== OSGIN1 Oxidative stress-induced growth inhibitor 1 in Homo sapiens ==

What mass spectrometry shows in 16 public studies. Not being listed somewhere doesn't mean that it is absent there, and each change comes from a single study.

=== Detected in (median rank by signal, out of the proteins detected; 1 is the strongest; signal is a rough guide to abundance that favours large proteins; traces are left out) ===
hCMEC/D3 cells  #580 of 3200 (1 study)
HUVEC-CS cells  #1300 of 5900 (1 study)
HFFF-TERT fibroblasts (Homo sapiens with human cytomegalovirus)  #3300 of 5800 (1 study)

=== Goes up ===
riboflavin-deficient vs 1 µM riboflavin medium, 96 h [human A375 melanoma cells]: quantified only in deficient 96 h (n=5)
covalent PIN1 inhibitor CL41 vs DMSO [cultured human cells]: 20× (n=2)
covalent PIN1 inhibitor CL71 vs DMSO [cultured human cells]: 7.2× (n=2)
covalent PIN1 inhibitor CL74 vs DMSO [cultured human cells]: 5.6× (n=2)
MLN4924 (2 µM, 6 h) vs DMSO [human HEK293T cells]: quantified only in MLN4924 6 h (n=3)
MLN4924 (2 µM, 24 h) vs DMSO [human HEK293T cells]: quantified only in MLN4924 24 h (n=3)
elesclomol with CuCl2 vs vehicle (DMSO) [human HT-1080 fibrosarcoma cells]: 3.9× (n=3)
RSL3 vs vehicle (DMSO) [human HT-1080 fibrosarcoma cells]: 2.1× (n=3)
10 mM FAC vs untreated [human Huh7 hepatoma cells]: 1.8× (n=4)
1 mM FAC with copper vs untreated [human Huh7 hepatoma cells]: 1.5× (n=4)
10 mM FAC with copper vs untreated [human Huh7 hepatoma cells]: 3× (n=4)
10 mM FAC with copper vs 10 mM FAC alone [human Huh7 hepatoma cells]: 1.6× (n=4)
serum starvation (0.01% FBS, 1 day) vs complete medium [proliferative early-passage human IMR90 lung fibroblasts]: 1.6× (n=3)
hydrogen peroxide (2 h, lysed 24 h later) vs untreated [proliferative early-passage human IMR90 lung fibroblasts]: 2.5× (n=3)
8 uM Bortezomib (4 h) vs untreated, proliferative cells [human IMR90 lung fibroblasts]: 2.7× (n=4)
FGF2 (24 h) vs control [human MCF-7 breast cancer cells]: quantified only in FGF2 24 h (n=3)
FGF4 (24 h) vs control [human MCF-7 breast cancer cells]: quantified only in FGF4 24 h (n=3)
10 µM TBBPS vs DMSO (4 days) [in vitro differentiated human SGBS adipocytes]: 2.7× (n=4)
rosiglitazone vs DMSO (8 days) [in vitro differentiated human SGBS adipocytes]: 1.6× (n=3)
10 µM TBBPA vs DMSO (8 days) [in vitro differentiated human SGBS adipocytes]: 13× (n=4)
10 µM TBBPS vs DMSO (8 days) [in vitro differentiated human SGBS adipocytes]: 2.7× (n=4); this study has 2 more such comparisons
hypoxia vs normoxia, both at pH 6.4 [human SW1222 colorectal cancer cells]: 2.8× (n=3)
EL133 vs Bardoxolone [human U2OS cells]: 1.5× (n=4)

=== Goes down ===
A. baumannii outer membrane vesicles (100 μg/ml, 3 h) vs PBS [human A549 lung epithelial cells]: 5.4× (n=5)
influenza A virus infection (18 h) vs mock [human A549 cells]: 1.6× (n=3)
IFN-γ (48 h) vs no IFN-γ, both with PTP4A1 siRNA [human NCI-H1944 lung adenocarcinoma cells]: 1.6× (n=3)